**Nkiras1, NF-kappa-B inhibitor-interacting Ras-like protein 1, Mus musculus**

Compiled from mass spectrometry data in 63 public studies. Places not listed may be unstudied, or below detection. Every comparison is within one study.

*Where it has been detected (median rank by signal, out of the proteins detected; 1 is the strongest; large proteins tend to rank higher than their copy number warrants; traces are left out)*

- oocytes; #2100 of 3600 (2 studies)
- dentate gyrus; #2500 of 4700 (1 study)
- spermatogonia; #2600 of 4600 (1 study)
- hippocampus; #3200 of 6500 (15 studies, middle half 3000 to 4100)
- full-grown oocytes; #2300 of 3400 (1 study)
- cortex; #3500 of 6700 (1 study)
- retina; #3800 of 7700 (1 study)
- cerebral cortex; #3700 of 6900 (6 studies, 3200 to 4500)
- spinal cord; #3800 of 6900 (1 study)
- thalamus; #4300 of 8800 (1 study)
- cerebellum; #3800 of 6700 (4 studies, 3000 to 4400)
- brain; #3900 of 6800 (16 studies, middle half 3500 to 4300)
- striatum; #4100 of 7200 (4 studies, 3000 to 4800)
- prefrontal cortex; #3900 of 6300 (2 studies)
- primary neurons; #4800 of 9200 (1 study)
- dorsal root ganglion; #4700 of 8800 (2 studies, 4600 to 4800)
- hypothalamus; #4300 of 7100 (2 studies, 4000 to 4600)
- hippocampal neurons; #4700 of 7300 (2 studies, 4600 to 4900)
- cortical neurons; #5300 of 8600 (1 study)
- liver; #6100 of 11000 (1 study)
- kidney; #6500 of 11000 (1 study)

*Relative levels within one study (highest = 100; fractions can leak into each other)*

- brain 100, liver 58, kidney 47
- dorsal spinal cord 100, dorsal root ganglion 44

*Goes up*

- cultured dorsal root ganglion explants of adult wild-type mice | oxaliplatin (50 uM, 48 h) vs vehicle | 1.7-fold (n=4)
- oocytes isolated from mouse ovaries | postnatal day 5 vs day 2 | 3.6-fold (n=6)
- oocytes isolated from mouse ovaries | postnatal day 15 vs day 10 | 3.3-fold (n=6)

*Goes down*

- interscapular brown adipose tissue of mice | high-fat diet vs normal chow diet | 1.8-fold (n=4)
- cultured early preimplantation embryos of mice | cycloheximide (9 h) vs untreated (9 h) | 8.4-fold (n=2)
- cultured early preimplantation embryos of mice | cycloheximide (12 h) vs untreated (12 h) | 12-fold (n=2)
- late 2-cell embryos of B6D2F1 mice vs late 1-cell embryos of B6D2F1 mice | late 2-cell embryos vs late 1-cell embryos | 6.7-fold (n=2)
- oocyte-like cells (mini-oocytes) induced in culture from mouse embryonic stem cells vs fully grown oocytes collected from ovaries of mice | 4F mini-oocytes (day 21) vs in vivo fully grown oocytes | quantified only in In vivo oocytes (n=3)
- oocyte-like cells (mini-oocytes) induced in culture from mouse embryonic stem cells vs fully grown oocytes collected from ovaries of mice | 8F mini-oocytes (day 21) vs in vivo fully grown oocytes | quantified only in In vivo oocytes (n=3)

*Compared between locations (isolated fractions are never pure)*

- Mus musculus | dorsal spinal cord vs dorsal root ganglia | 2.3-fold higher (n=6)
- Mus musculus | kidney vs brain | 2.2-fold lower (n=2)
- Mus musculus | liver vs brain | 1.7-fold lower (n=2)